## GMFB, Glia maturation factor in Equus caballus [F7BW76]

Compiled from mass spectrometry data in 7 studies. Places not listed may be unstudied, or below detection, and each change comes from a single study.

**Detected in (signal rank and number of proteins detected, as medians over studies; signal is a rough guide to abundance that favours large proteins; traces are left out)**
  superficial digital flexor tendon — #1400 of 4600 (1 study)
  common digital extensor tendon — #1500 of 3800 (1 study)
  deep digital flexor tendon — #1500 of 3900 (1 study)
  endometrium — #1100 of 2000 (1 study)
  right ventricle — #1900 of 4600 (1 study)
  left ventricle — #2000 of 4500 (1 study)
  right atrium — #1900 of 3900 (2 studies)
  left atrium — #1800 of 3100 (3 studies, 1500 to 1800)
  articular cartilage — #1900 of 3000 (1 study)
  myofibroblasts — #2200 of 3200 (1 study)